Title: Os08g0254900 – Os08g0254900 protein in Oryza sativa

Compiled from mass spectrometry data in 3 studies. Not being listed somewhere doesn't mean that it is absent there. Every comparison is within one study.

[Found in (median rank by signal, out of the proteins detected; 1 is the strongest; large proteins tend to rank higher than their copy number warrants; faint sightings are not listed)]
• shoot (Oryza sativa with Rhizoctonia solani) | no. 2200 of 4300 (1 study)
• shoot | no. 2200 of 4300 (1 study)
• leaf | no. 4500 of 8900 (2 studies, 4000 to 5000)